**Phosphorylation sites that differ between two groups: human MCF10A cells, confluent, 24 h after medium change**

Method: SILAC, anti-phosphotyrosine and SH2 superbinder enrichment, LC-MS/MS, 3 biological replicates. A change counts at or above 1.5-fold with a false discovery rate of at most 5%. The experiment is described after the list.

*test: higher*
* AFDN Y1230 (Afadin) [P55196] — 3.8×, 2/2 agree
* KIAA1217 Y244 (Sickle tail protein homolog) [Q5T5P2] — 2.6×, 3/3 agree
* CTNND1 Y174 (Catenin delta-1) [O60716] — 2.6×, 3/3 agree
* PKP3 Y390 (Plakophilin-3) [Q9Y446] — 2.4×, 3/3 agree
* DENND2B Y488 (DENN domain-containing protein 2B) [P78524] — 2.4×, 2/2 agree
* PLEKHA6 Y492 (Pleckstrin homology domain-containing family A member 6) [Q9Y2H5] — 2.2×, 3/3 agree
* PARD3 Y489 (Partitioning defective 3 homolog) [Q8TEW0] — 2.2×, 2/2 agree
* CTNND1 Y904 (Catenin delta-1) [O60716] — 2.1×, 3/3 agree
* DENND2B Y501 (DENN domain-containing protein 2B) [P78524] — 2×, 3/3 agree
* DCBLD2 Y732 (Discoidin, CUB and LCCL domain-containing protein 2) [Q96PD2] — 2×, 3/3 agree
* PKP3 Y176 (Plakophilin-3) [Q9Y446] — 1.9×, 3/3 agree
* CCDC88A Y1799 (Girdin) [Q3V6T2] — 1.8×, 3/3 agree
* DLG3 Y673 (Disks large homolog 3) [Q92796] — 1.7×, 2/2 agree
* GPRC5C Y387 (G-protein coupled receptor family C group 5 member C) [Q9NQ84] — 1.7×, 3/3 agree
* PKP2 Y10 (Plakophilin-2) [Q99959] — 1.7×, 2/2 agree
* KIRREL1 Y724 (Kin of IRRE-like protein 1) [Q96J84] — 1.6×, 3/3 agree
* ERBIN Y884 (Erbin) [Q96RT1] — 1.5×, 3/3 agree
* ARHGAP12 S240 and/or Y243 (Rho GTPase-activating protein 12) [Q8IWW6] — 1.5×, 3/3 agree

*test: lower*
* PAG1 Y163 (Phosphoprotein associated with glycosphingolipid-enriched microdomains 1) [Q9NWQ8] — 1.9×, 3/3 agree
* PAG1 Y227 (Phosphoprotein associated with glycosphingolipid-enriched microdomains 1) [Q9NWQ8] — 1.9×, 2/2 agree
* PAG1 Y359 (Phosphoprotein associated with glycosphingolipid-enriched microdomains 1) [Q9NWQ8] — 1.8×, 3/3 agree
* PAG1 Y417 (Phosphoprotein associated with glycosphingolipid-enriched microdomains 1) [Q9NWQ8] — 1.8×, 3/3 agree
* CLDN1 Y210 (Claudin-1) [O95832] — 1.8×, 2/2 agree
* PAG1 Y181 (Phosphoprotein associated with glycosphingolipid-enriched microdomains 1) [Q9NWQ8] — 1.7×, 3/3 agree
* MET Y1234 (Hepatocyte growth factor receptor) [P08581] — 1.7×, 2/2 agree
* ROBO1 Y1038 (Roundabout homolog 1) [Q9Y6N7] — 1.5×, 3/3 agree

The two groups: PTPRK knockout vs wild type. PTPRK is a receptor-type protein tyrosine phosphatase that binds to itself across neighbouring cells and accumulates at cell-cell contacts. Wild-type and PTPRK knockout MCF10A cells, a non-transformed human breast epithelial line, were labelled with heavy or light amino acids and grown to confluence. They were harvested 24 hours after a medium change, so that residual phosphorylation first induced by EGF and serum factors could be seen. Tyrosine-phosphorylated peptides were enriched from the mixed digests with anti-phosphotyrosine antibodies and engineered high-affinity SH2 domains.

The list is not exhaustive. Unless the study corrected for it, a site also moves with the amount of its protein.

Most sites that rise without PTPRK sit on cell-junction and polarity proteins, including afadin, catenin delta-1 (p120), plakophilins 2 and 3, PARD3, PLEKHA6 and erbin, consistent with PTPRK dephosphorylating adhesion regulators. The sites that fall are dominated by several tyrosines on the adaptor PAG1. The knockout is a single engineered line compared with its parental cells, so some changes may reflect clonal differences rather than loss of the phosphatase.